hmbsa Porphobilinogen deaminase, Danio rerio

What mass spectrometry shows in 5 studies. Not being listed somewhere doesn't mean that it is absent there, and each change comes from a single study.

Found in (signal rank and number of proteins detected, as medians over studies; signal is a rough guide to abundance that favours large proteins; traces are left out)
- atrium: #1600 of 5300 (1 study)
- PAC2 cells: #2500 of 6400 (1 study)
- liver: #2400 of 5200 (1 study)
- ventricle: #2500 of 5000 (1 study)
- sperm: #2500 of 4700 (1 study)
- larval trunk: #3900 of 5700 (1 study)

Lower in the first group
- day 14 (stationary phase) vs day 8 (exponential phase) — zebrafish PAC2 embryonic cell line cultured cells — 1.5× (n=4)
- day 28 (late stationary phase) vs day 4 (early exponential phase) — zebrafish PAC2 embryonic cell line cultured cells — 2.9× (n=3)
- day 18 (early stationary phase) vs day 7 (mid-exponential phase) — zebrafish PAC2 embryonic cell line cultured cells — 2.1× (n=3)